# Transcriptional regulator, LysR family (PP_1863), Pseudomonas putida [Q88LR5]

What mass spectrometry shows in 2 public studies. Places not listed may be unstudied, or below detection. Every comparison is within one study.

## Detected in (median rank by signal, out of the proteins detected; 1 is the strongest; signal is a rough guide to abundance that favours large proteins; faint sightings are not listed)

cultured cells; #1500 of 3700 (1 study)

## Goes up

24 h vs 8 h in deepwell plates, in Pseudomonas putida KT2440 engineered strain 2595: 2.1x (n=3)
48 h vs 8 h in deepwell plates, in Pseudomonas putida KT2440 engineered strain 2595: 2.5x (n=3)